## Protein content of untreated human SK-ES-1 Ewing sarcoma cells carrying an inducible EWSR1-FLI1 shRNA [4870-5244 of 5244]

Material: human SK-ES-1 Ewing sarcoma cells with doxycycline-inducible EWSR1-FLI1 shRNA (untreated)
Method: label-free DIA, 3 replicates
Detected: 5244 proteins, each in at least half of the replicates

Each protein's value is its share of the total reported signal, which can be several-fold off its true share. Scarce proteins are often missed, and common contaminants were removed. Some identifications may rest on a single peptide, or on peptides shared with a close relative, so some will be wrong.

| Gene | Name | Share (ppm) |
| --- | --- | --- |
| GTPBP3 | 5-taurinomethyluridine-[tRNA] synthase subunit GTPB3, mitochondrial | 2.5 |
| STAMBPL1 | AMSH-like protease | 2.5 |
| FADD | FAS-associated death domain protein | 2.5 |
| DKK1 | Dickkopf-related protein 1 | 2.5 |
| CGNL1 | Cingulin-like protein 1 | 2.5 |
| C2orf76 | UPF0538 protein C2orf76 | 2.5 |
| NR2C2AP | Nuclear receptor 2C2-associated protein | 2.5 |
| JTB | Protein JTB | 2.5 |
| LEPROTL1 | Leptin receptor overlapping transcript-like 1 | 2.4 |
| TXNDC15 | Thioredoxin domain-containing protein 15 | 2.4 |
| FHL2 | Four and a half LIM domains protein 2 | 2.4 |
| CASP1 | Caspase-1 | 2.4 |
| BACE2 | Beta-secretase 2 | 2.4 |
| HPCAL1 | Hippocalcin-like protein 1 | 2.4 |
| CDCA5 | Sororin | 2.4 |
| TSPAN3 | Tetraspanin-3 | 2.4 |
| SELENOH | Selenoprotein H | 2.4 |
| NKTR | NK-tumor recognition protein | 2.4 |
| NFX1 | Transcriptional repressor NF-X1 | 2.4 |
| HECTD4 | Probable E3 ubiquitin-protein ligase HECTD4 | 2.4 |
| FSD1 | Fibronectin type III and SPRY domain-containing protein 1 | 2.4 |
| CCNA2 | Cyclin-A2 | 2.4 |
| KEAP1 | Kelch-like ECH-associated protein 1 | 2.4 |
| ING3 | Inhibitor of growth protein 3 | 2.4 |
| PSEN1 | Presenilin-1 | 2.3 |
| LDLRAP1 | Low density lipoprotein receptor adapter protein 1 | 2.3 |
| TDRD3 | Tudor domain-containing protein 3 | 2.3 |
| NCOA3 | Nuclear receptor coactivator 3 | 2.3 |
| MEAK7 | MTOR-associated protein MEAK7 | 2.3 |
| EPHB1 | Ephrin type-B receptor 1 | 2.3 |
| EIF4EBP1 | Eukaryotic translation initiation factor 4E-binding protein 1 | 2.3 |
| NUDT15 | Nucleotide triphosphate diphosphatase NUDT15 | 2.3 |
| ALOX5 | Polyunsaturated fatty acid 5-lipoxygenase | 2.3 |
| MPC2 | Mitochondrial pyruvate carrier 2 | 2.3 |
| LIMD1 | LIM domain-containing protein 1 | 2.3 |
| SYNPO | Synaptopodin | 2.3 |
| ALG8 | Dolichyl pyrophosphate Glc1Man9GlcNAc2 alpha-1,3-glucosyltransferase | 2.3 |
| TMEM179B | Transmembrane protein 179B | 2.3 |
| RREB1 | Ras-responsive element-binding protein 1 | 2.3 |
| PROS1 | Vitamin K-dependent protein S | 2.3 |
| NOTCH1 | Neurogenic locus notch homolog protein 1 | 2.3 |
| TSPAN13 | Tetraspanin-13 | 2.3 |
| CSPG4 | Chondroitin sulfate proteoglycan 4 | 2.3 |
| SPTY2D1 | Protein SPT2 homolog | 2.3 |
| ZBTB8OS | Protein archease | 2.3 |
| TTI2 | TELO2-interacting protein 2 | 2.3 |
| USP22 | Ubiquitin carboxyl-terminal hydrolase 22 | 2.3 |
| TRAPPC2L | Trafficking protein particle complex subunit 2-like protein | 2.3 |
| KCNB1 | Potassium voltage-gated channel subfamily B member 1 | 2.2 |
| PPP2R2D | Serine/threonine-protein phosphatase 2A 55 kDa regulatory subunit B delta isoform | 2.2 |
| TAOK3 | Serine/threonine-protein kinase TAO3 | 2.2 |
| ZNF384 | Zinc finger protein 384 | 2.2 |
| RICTOR | Rapamycin-insensitive companion of mTOR | 2.2 |
| NCAM1 | Neural cell adhesion molecule 1 | 2.2 |
| TENM2 | Teneurin-2 | 2.2 |
| PATZ1 | POZ-, AT hook-, and zinc finger-containing protein 1 | 2.2 |
| TYSND1 | Peroxisomal leader peptide-processing protease | 2.2 |
| TRIM38 | E3 ubiquitin-protein ligase TRIM38 | 2.2 |
| RAB12 | Ras-related protein Rab-12 | 2.2 |
| KIT | Mast/stem cell growth factor receptor Kit | 2.2 |
| KATNAL1 | Katanin p60 ATPase-containing subunit A-like 1 | 2.2 |
| RAD51 | DNA repair protein RAD51 homolog 1 | 2.2 |
| DBI | Acyl-CoA-binding protein | 2.2 |
| NUBPL | Iron-sulfur cluster transfer protein NUBPL | 2.2 |
| HSD17B7 | 3-keto-steroid reductase/17-beta-hydroxysteroid dehydrogenase 7 | 2.2 |
| ZNF516 | Zinc finger protein 516 | 2.2 |
| HAUS7 | HAUS augmin-like complex subunit 7 | 2.1 |
| SETDB1 | Histone-lysine N-methyltransferase SETDB1 | 2.1 |
| PHKB | Phosphorylase b kinase regulatory subunit beta | 2.1 |
| SPECC1 | Cytospin-B | 2.1 |
| PIP4P2 | Type 2 phosphatidylinositol 4,5-bisphosphate 4-phosphatase | 2.1 |
| SEZ6L2 | Seizure 6-like protein 2 | 2.1 |
| PPFIA3 | Liprin-alpha-3 | 2.1 |
| DUSP9 | Dual specificity protein phosphatase 9 | 2.1 |
| TRIM21 | E3 ubiquitin-protein ligase TRIM21 | 2 |
| PGS1 | CDP-diacylglycerol--glycerol-3-phosphate 3-phosphatidyltransferase, mitochondrial | 2 |
| SEPTIN4 | Septin-4 | 2 |
| POM121C | Nuclear envelope pore membrane protein POM 121C | 2 |
| DSCC1 | Sister chromatid cohesion protein DCC1 | 2 |
| EML3 | Echinoderm microtubule-associated protein-like 3 | 2 |
| MAD2L2 | Mitotic spindle assembly checkpoint protein MAD2B | 2 |
| AP3S2 | AP-3 complex subunit sigma-2 | 2 |
| ELP4 | Elongator complex protein 4 | 2 |
| MT-CO3 | Cytochrome c oxidase subunit 3 | 2 |
| RBMS2 | RNA-binding motif, single-stranded-interacting protein 2 | 2 |
| GPX3 | Glutathione peroxidase 3 | 2 |
| ORMDL1 | ORM1-like protein 1 | 2 |
| VEZT | Vezatin | 1.9 |
| ZBTB1 | Zinc finger and BTB domain-containing protein 1 | 1.9 |
| CLN3 | Battenin | 1.9 |
| LIMS1 | LIM and senescent cell antigen-like-containing domain protein 1 | 1.9 |
| SLC43A3 | Equilibrative nucleobase transporter 1 | 1.9 |
| MAP2K3 | Dual specificity mitogen-activated protein kinase kinase 3 | 1.9 |
| NISCH | Nischarin | 1.9 |
| RNASEH2C | Ribonuclease H2 subunit C | 1.8 |
| SIRPA | Tyrosine-protein phosphatase non-receptor type substrate 1 | 1.8 |
| SSBP4 | Single-stranded DNA-binding protein 4 | 1.8 |
| C5orf24 | UPF0461 protein C5orf24 | 1.8 |
| DGKB | Diacylglycerol kinase beta | 1.8 |
| CEP41 | Centrosomal protein of 41 kDa | 1.8 |
| PHF3 | PHD finger protein 3 | 1.8 |
| RAD1 | Cell cycle checkpoint protein RAD1 | 1.8 |
| NACA4P | Putative nascent polypeptide-associated complex subunit alpha-like protein | 1.8 |
| TBCEL | Tubulin-specific chaperone cofactor E-like protein | 1.8 |
| COMMD10 | COMM domain-containing protein 10 | 1.8 |
| FBXO9 | F-box only protein 9 | 1.8 |
| NFIX | Nuclear factor 1 X-type | 1.8 |
| CAAP1 | Caspase activity and apoptosis inhibitor 1 | 1.8 |
| A1CF | APOBEC1 complementation factor | 1.7 |
| PHYKPL | 5-phosphohydroxy-L-lysine phospho-lyase | 1.7 |
| EML2 | Echinoderm microtubule-associated protein-like 2 | 1.7 |
| AFF4 | AF4/FMR2 family member 4 | 1.7 |
| MAP1LC3A | Microtubule-associated protein 1 light chain 3 alpha | 1.7 |
| TNFRSF10A | Tumor necrosis factor receptor superfamily member 10A | 1.7 |
| DGKA | Diacylglycerol kinase alpha | 1.7 |
| BET1L | BET1-like protein | 1.7 |
| Mgu | Uroporphyrinogen-III synthase | 1.7 |
| BSDC1 | BSD domain-containing protein 1 | 1.7 |
| PDLIM1 | PDZ and LIM domain protein 1 | 1.7 |
| STARD9 | StAR-related lipid transfer protein 9 | 1.7 |
| GIMAP2 | GTPase IMAP family member 2 | 1.7 |
| SFT2D3 | Vesicle transport protein SFT2C | 1.7 |
| MTMR14 | Phosphatidylinositol-3,5-bisphosphate 3-phosphatase MTMR14 | 1.7 |
| KIAA1143 | Uncharacterized protein KIAA1143 | 1.7 |
| PRKRIP1 | PRKR-interacting protein 1 | 1.7 |
| STAG2 | Cohesin subunit SA-2 | 1.7 |
| TSPAN6 | Tetraspanin-6 | 1.7 |
| USP1 | Ubiquitin carboxyl-terminal hydrolase 1 | 1.7 |
| PLXNB3 | Plexin-B3 | 1.7 |
| RETREG3 | Reticulophagy regulator 3 | 1.7 |
| TINF2 | TERF1-interacting nuclear factor 2 | 1.6 |
| PCDH17 | Protocadherin-17 | 1.6 |
| MFSD10 | Major facilitator superfamily domain-containing protein 10 | 1.6 |
| UBE3B | Ubiquitin-protein ligase E3B | 1.6 |
| CREG1 | Protein CREG1 | 1.6 |
| LEPROT | Leptin receptor gene-related protein | 1.6 |
| SERPINB8 | Serpin B8 | 1.6 |
| UBE2E3 | Ubiquitin-conjugating enzyme E2 E3 | 1.6 |
| PBLD | Phenazine biosynthesis-like domain-containing protein | 1.6 |
| NOS3 | Nitric oxide synthase 3 | 1.6 |
| CD58 | Lymphocyte function-associated antigen 3 | 1.6 |
| NR2F2 | COUP transcription factor 2 | 1.6 |
| PTS | 6-pyruvoyl tetrahydrobiopterin synthase | 1.6 |
| MARS2 | Methionine--tRNA ligase, mitochondrial | 1.6 |
| PIGG | GPI ethanolamine phosphate transferase 2, catalytic subunit | 1.6 |
| KIFAP3 | Kinesin-associated protein 3 | 1.6 |
| SLC25A32 | Solute carrier family 25 member 32 | 1.6 |
| ZNF197 | Zinc finger protein 197 | 1.6 |
| ALG12 | Dol-P-Man:Man(7)GlcNAc(2)-PP-Dol alpha-1,6-mannosyltransferase | 1.6 |
| TCF12 | Transcription factor 12 | 1.6 |
| VSNL1 | Visinin-like protein 1 | 1.6 |
| TAF8 | Transcription initiation factor TFIID subunit 8 | 1.6 |
| TAOK2 | Serine/threonine-protein kinase TAO2 | 1.5 |
| DUS1L | tRNA-dihydrouridine(16/17) synthase [NAD(P)(+)]-like | 1.5 |
| RILPL1 | RILP-like protein 1 | 1.5 |
| CCDC117 | Coiled-coil domain-containing protein 117 | 1.5 |
| DENND6A | Protein DENND6A | 1.5 |
| SLBP | Histone RNA hairpin-binding protein | 1.5 |
| KDELR2 | ER lumen protein-retaining receptor 2 | 1.5 |
| TMEM161A | Transmembrane protein 161A | 1.5 |
| SIRT6 | NAD-dependent protein deacylase sirtuin-6 | 1.5 |
| UQCC6 | Ubiquinol-cytochrome c reductase complex assembly factor 6 | 1.5 |
| NARF | Nuclear prelamin A recognition factor | 1.5 |
| HOMER1 | Homer protein homolog 1 | 1.5 |
| ATF7 | Cyclic AMP-dependent transcription factor ATF-7 | 1.5 |
| DMAC2L | ATP synthase subunit s, mitochondrial | 1.5 |
| FOXP1 | Forkhead box protein P1 | 1.5 |
| MTFR2 | Mitochondrial fission regulator 2 | 1.5 |
| EVC | EvC complex member EVC | 1.4 |
| SLC39A10 | Zinc transporter ZIP10 | 1.4 |
| GABPB1 | GA-binding protein subunit beta-1 | 1.4 |
| AKAP10 | A-kinase anchor protein 10, mitochondrial | 1.4 |
| MASTL | Serine/threonine-protein kinase greatwall | 1.4 |
| ABT1 | Activator of basal transcription 1 | 1.4 |
| CDKN2AIPNL | CDKN2AIP N-terminal-like protein | 1.4 |
| ANKRD13A | Ankyrin repeat domain-containing protein 13A | 1.4 |
| RAB33B | Ras-related protein Rab-33B | 1.4 |
| CLSPN | Claspin | 1.4 |
| KHDC4 | KH homology domain-containing protein 4 | 1.4 |
| SMOC2 | SPARC-related modular calcium-binding protein 2 | 1.4 |
| WWOX | WW domain-containing oxidoreductase | 1.4 |
| NOL3 | Nucleolar protein 3 | 1.4 |
| SLC37A3 | Sugar phosphate exchanger 3 | 1.4 |
| SLC25A17 | Peroxisomal membrane protein PMP34 | 1.4 |
| CIZ1 | Cip1-interacting zinc finger protein | 1.4 |
| UBR3 | E3 ubiquitin-protein ligase UBR3 | 1.4 |
| PRRX1 | Paired mesoderm homeobox protein 1 | 1.4 |
| TBPL1 | TATA box-binding protein-like 1 | 1.4 |
| ERCC4 | DNA repair endonuclease XPF | 1.4 |
| UBE2J1 | Ubiquitin-conjugating enzyme E2 J1 | 1.4 |
| ANAPC10 | Anaphase-promoting complex subunit 10 | 1.4 |
| KIF18B | Kinesin-like protein KIF18B | 1.3 |
| KLF16 | Krueppel-like factor 16 | 1.3 |
| DFFB | DNA fragmentation factor subunit beta | 1.3 |
| PODXL2 | Podocalyxin-like protein 2 | 1.3 |
| GABARAPL1 | Gamma-aminobutyric acid receptor-associated protein-like 1 | 1.3 |
| GINS3 | DNA replication complex GINS protein PSF3 | 1.3 |
| POU2F1 | POU domain, class 2, transcription factor 1 | 1.3 |
| EIF1 | Eukaryotic translation initiation factor 1 | 1.3 |
| TMED3 | Transmembrane emp24 domain-containing protein 3 | 1.3 |
| TMEM164 | Transmembrane protein 164 | 1.3 |
| PRMT7 | Protein arginine N-methyltransferase 7 | 1.3 |
| PNPLA2 | Patatin-like phospholipase domain-containing protein 2 | 1.3 |
| ACBD6 | Acyl-CoA-binding domain-containing protein 6 | 1.3 |
| SMIM7 | Small integral membrane protein 7 | 1.3 |
| MCFD2 | Multiple coagulation factor deficiency protein 2 | 1.3 |
| SURF2 | Surfeit locus protein 2 | 1.3 |
| CYBRD1 | Plasma membrane ascorbate-dependent reductase CYBRD1 | 1.3 |
| SLC25A40 | Mitochondrial glutathione transporter SLC25A40 | 1.3 |
| ANO10 | Anoctamin-10 | 1.3 |
| ABL2 | Tyrosine-protein kinase ABL2 | 1.3 |
| FOXP4 | Forkhead box protein P4 | 1.3 |
| STARD7 | StAR-related lipid transfer protein 7, mitochondrial | 1.3 |
| ANGPTL2 | Angiopoietin-related protein 2 | 1.2 |
| MTFR1L | Mitochondrial fission regulator 1-like | 1.2 |
| CALCRL | Calcitonin gene-related peptide type 1 receptor | 1.2 |
| TRAPPC11 | Trafficking protein particle complex subunit 11 | 1.2 |
| CKS1B | Cyclin-dependent kinases regulatory subunit 1 | 1.2 |
| FZD1 | Frizzled-1 | 1.2 |
| SKA3 | Spindle and kinetochore-associated protein 3 | 1.2 |
| TIMM23B | Mitochondrial import inner membrane translocase subunit Tim23B | 1.2 |
| TRMT11 | tRNA (guanine(10)-N(2))-methyltransferase TRMT11 | 1.2 |
| CNTNAP2 | Contactin-associated protein-like 2 | 1.2 |
| HACD2 | Very-long-chain (3R)-3-hydroxyacyl-CoA dehydratase 2 | 1.1 |
| ZC2HC1A | Zinc finger C2HC domain-containing protein 1A | 1.1 |
| CTSS | Cathepsin S | 1.1 |
| SMG5 | Nonsense-mediated mRNA decay factor SMG5 | 1.1 |
| MYH7 | Myosin-7 | 1.1 |
| NOVA2 | RNA-binding protein Nova-2 | 1.1 |
| RNPC3 | RNA-binding region-containing protein 3 | 1.1 |
| FAAP100 | Fanconi anemia core complex-associated protein 100 | 1.1 |
| RBM23 | Probable RNA-binding protein 23 | 1.1 |
| CD28 | T-cell-specific surface glycoprotein CD28 | 1.1 |
| MRTFB | Myocardin-related transcription factor B | 1.1 |
| SETD7 | Histone-lysine N-methyltransferase SETD7 | 1.1 |
| POLR2K | DNA-directed RNA polymerases I, II, and III subunit RPABC4 | 1.1 |
| RBL2 | Retinoblastoma-like protein 2 | 1.1 |
| PALM | Paralemmin-1 | 1 |
| PHF20L1 | PHD finger protein 20-like protein 1 | 1 |
| PPT2 | Lysosomal thioesterase PPT2 | 1 |
| PI4K2B | Phosphatidylinositol 4-kinase type 2-beta | 1 |
| PPP1R2 | Protein phosphatase inhibitor 2 | 1 |
| ZNF618 | Zinc finger protein 618 | 0.99 |
| PPP1R12C | Protein phosphatase 1 regulatory subunit 12C | 0.98 |
| C1orf52 | UPF0690 protein C1orf52 | 0.96 |
| ZMIZ2 | Zinc finger MIZ domain-containing protein 2 | 0.96 |
| EPN3 | Epsin-3 | 0.95 |
| FIGNL1 | Fidgetin-like protein 1 | 0.95 |
| RAD9A | Cell cycle checkpoint control protein RAD9A | 0.94 |
| VPS37A | Vacuolar protein sorting-associated protein 37A | 0.93 |
| TRHDE | Thyrotropin-releasing hormone-degrading ectoenzyme | 0.93 |
| CCDC106 | Coiled-coil domain-containing protein 106 | 0.92 |
| ZNF217 | Zinc finger protein 217 | 0.92 |
| DPF3 | Zinc finger protein DPF3 | 0.91 |
| PRKD3 | Serine/threonine-protein kinase D3 | 0.91 |
| FLI1 | Friend leukemia integration 1 transcription factor | 0.91 |
| PURA | Transcriptional activator protein Pur-alpha | 0.91 |
| NEMP1 | Nuclear envelope integral membrane protein 1 | 0.9 |
| DNAJB14 | DnaJ homolog subfamily B member 14 | 0.9 |
| KANSL3 | KAT8 regulatory NSL complex subunit 3 | 0.9 |
| SELENOF | Selenoprotein F | 0.89 |
| SECISBP2 | Selenocysteine insertion sequence-binding protein 2 | 0.89 |
| EVA1B | Protein eva-1 homolog B | 0.88 |
| MOCS3 | Adenylyltransferase and sulfurtransferase MOCS3 | 0.87 |
| WASH6P | WAS protein family homolog 6 | 0.87 |
| ZNF710 | Zinc finger protein 710 | 0.86 |
| SH3GL3 | Endophilin-A3 | 0.86 |
| TIMM17A | Mitochondrial import inner membrane translocase subunit Tim17-A | 0.85 |
| ZNF346 | Zinc finger protein 346 | 0.85 |
| STK25 | Serine/threonine-protein kinase 25 | 0.85 |
| ST6GALNAC1 | Alpha-N-acetylgalactosaminide alpha-2,6-sialyltransferase 1 | 0.83 |
| DSN1 | Kinetochore-associated protein DSN1 homolog | 0.83 |
| AFF1 | AF4/FMR2 family member 1 | 0.82 |
| NRGN | Neurogranin | 0.82 |
| CTU1 | Cytoplasmic tRNA 2-thiolation protein 1 | 0.81 |
| TCEAL4 | Transcription elongation factor A protein-like 4 | 0.81 |
| FAHD2A | Oxaloacetate tautomerase FAHD2A, mitochondrial | 0.81 |
| CDK2AP1 | Cyclin-dependent kinase 2-associated protein 1 | 0.8 |
| ZIC2 | Zinc finger protein ZIC 2 | 0.79 |
| DOP1B | Protein DOP1B | 0.79 |
| NAA40 | N-alpha-acetyltransferase 40 | 0.79 |
| TMEM259 | Membralin | 0.78 |
| CLEC14A | C-type lectin domain family 14 member A | 0.78 |
| TMEM123 | Porimin | 0.78 |
| FOXJ3 | Forkhead box protein J3 | 0.77 |
| SENP1 | Sentrin-specific protease 1 | 0.77 |
| ITGAM | Integrin alpha-M | 0.77 |
| MCL1 | Induced myeloid leukemia cell differentiation protein Mcl-1 | 0.77 |
| SLC25A15 | Mitochondrial ornithine transporter 1 | 0.76 |
| PRR12 | Proline-rich protein 12 | 0.76 |
| MTERF4 | Transcription termination factor 4, mitochondrial | 0.76 |
| LLGL2 | LLGL scribble cell polarity complex component 2 | 0.75 |
| CFAP74 | Cilia- and flagella-associated protein 74 | 0.74 |
| SELENOK | Selenoprotein K | 0.74 |
| GREB1L | GREB1-like protein | 0.73 |
| CPQ | Carboxypeptidase Q | 0.72 |
| LPIN1 | Phosphatidate phosphatase LPIN1 | 0.72 |
| PCGF6 | Polycomb group RING finger protein 6 | 0.71 |
| PAX3 | Paired box protein Pax-3 | 0.71 |
| REPIN1 | DNA-binding protein REPIN1 | 0.7 |
| GABARAP | Gamma-aminobutyric acid receptor-associated protein | 0.7 |
| ATXN3 | Ataxin-3 | 0.69 |
| SUPT3H | Transcription initiation protein SPT3 homolog | 0.69 |
| TMEM120A | Transmembrane protein 120A | 0.67 |
| OIP5 | Protein Mis18-beta | 0.66 |
| VANGL1 | Vang-like protein 1 | 0.65 |
| MAZ | Myc-associated zinc finger protein | 0.65 |
| BCL9 | B-cell CLL/lymphoma 9 protein | 0.64 |
| GIPC2 | PDZ domain-containing protein GIPC2 | 0.64 |
| OMA1 | Metalloendopeptidase OMA1, mitochondrial | 0.62 |
| PRAME | Melanoma antigen preferentially expressed in tumors | 0.62 |
| CASP9 | Caspase-9 | 0.61 |
| KIF13B | Kinesin-like protein KIF13B | 0.61 |
| PCYOX1L | Prenylcysteine oxidase 1-like | 0.6 |
| CHD9 | Chromodomain-helicase-DNA-binding protein 9 | 0.6 |
| IP6K1 | Inositol hexakisphosphate kinase 1 | 0.6 |
| RNF181 | E3 ubiquitin-protein ligase RNF181 | 0.58 |
| MANBAL | Protein MANBAL | 0.57 |
| SUPT7L | STAGA complex 65 subunit gamma | 0.57 |
| EAPP | E2F-associated phosphoprotein | 0.56 |
| TMEM50A | Transmembrane protein 50A | 0.56 |
| SSNA1 | Microtubule nucleation factor SSNA1 | 0.55 |
| AP5B1 | AP-5 complex subunit beta-1 | 0.55 |
| CA2 | Carbonic anhydrase 2 | 0.54 |
| NTAQ1 | Protein N-terminal glutamine amidohydrolase | 0.53 |
| LRRC20 | Leucine-rich repeat-containing protein 20 | 0.52 |
| ROBO1 | Roundabout homolog 1 | 0.51 |
| DHRS4 | Dehydrogenase/reductase SDR family member 4 | 0.51 |
| BCL2L1 | Bcl-2-like protein 1 | 0.5 |
| SKI | Ski oncogene | 0.5 |
| RBKS | Ribokinase | 0.47 |
| MBD1 | Methyl-CpG-binding domain protein 1 | 0.47 |
| GPR180 | Integral membrane protein GPR180 | 0.46 |
| GFRA2 | GDNF family receptor alpha-2 | 0.45 |
| CASQ1 | Calsequestrin-1 | 0.45 |
| SEMA4C | Semaphorin-4C | 0.42 |
| STRIP2 | Striatin-interacting protein 2 | 0.39 |
| MTSS2 | Protein MTSS 2 | 0.38 |
| FAM83B | Protein FAM83B | 0.38 |
| ETV6 | Transcription factor ETV6 | 0.36 |
| SP4 | Transcription factor Sp4 | 0.36 |
| RNF138 | E3 ubiquitin-protein ligase RNF138 | 0.33 |
| TIMM23 | Mitochondrial import inner membrane translocase subunit Tim23 | 0.33 |
| NFIA | Nuclear factor 1 A-type | 0.32 |
| TULP3 | Tubby-related protein 3 | 0.32 |
| BAG4 | BAG family molecular chaperone regulator 4 | 0.32 |
| PRKAB2 | 5'-AMP-activated protein kinase subunit beta-2 | 0.32 |
| L3MBTL2 | Lethal(3)malignant brain tumor-like protein 2 | 0.31 |
| NSMAF | Protein FAN | 0.31 |
| SPDL1 | Protein Spindly | 0.31 |
| MAU2 | MAU2 chromatid cohesion factor homolog | 0.3 |
| POLR3GL | DNA-directed RNA polymerase III subunit RPC7-like | 0.3 |
| PIAS2 | E3 SUMO-protein ligase PIAS2 | 0.29 |
| HNRNPA1L2 | Heterogeneous nuclear ribonucleoprotein A1-like 2 | 0.28 |
| PDK3 | [Pyruvate dehydrogenase (acetyl-transferring)] kinase isozyme 3, mitochondrial | 0.27 |
| PRPF18 | Pre-mRNA-splicing factor 18 | 0.27 |
| FAM193A | Protein FAM193A | 0.25 |
| RFXAP | Regulatory factor X-associated protein | 0.23 |
| IFRD1 | Interferon-related developmental regulator 1 | 0.23 |
| MAST3 | Microtubule-associated serine/threonine-protein kinase 3 | 0.23 |
| AP5Z1 | AP-5 complex subunit zeta-1 | 0.21 |
| DTL | Denticleless protein homolog | 0.18 |
| OSTF1 | Osteoclast-stimulating factor 1 | 0.17 |
| HOXC11 | Homeobox protein Hox-C11 | 0.17 |
| BBS4 | BBSome complex member BBS4 | 0.16 |
| TLK1 | Serine/threonine-protein kinase tousled-like 1 | 0.15 |
| AMBRA1 | Activating molecule in BECN1-regulated autophagy protein 1 | 0.13 |
| MIEF1 | Mitochondrial dynamics protein MIEF1 | 0.13 |
| SLC39A9 | Zinc transporter ZIP9 | 0.13 |
| TYK2 | Non-receptor tyrosine-protein kinase TYK2 | 0.13 |
| DHX32 | Putative pre-mRNA-splicing factor ATP-dependent RNA helicase DHX32 | 0.12 |
| PARL | Presenilin-associated rhomboid-like protein, mitochondrial | 0.097 |
| ZNF629 | Zinc finger protein 629 | 0.092 |
| TYROBP | TYRO protein tyrosine kinase-binding protein | 0.075 |
| DAP | Death-associated protein 1 | 0.071 |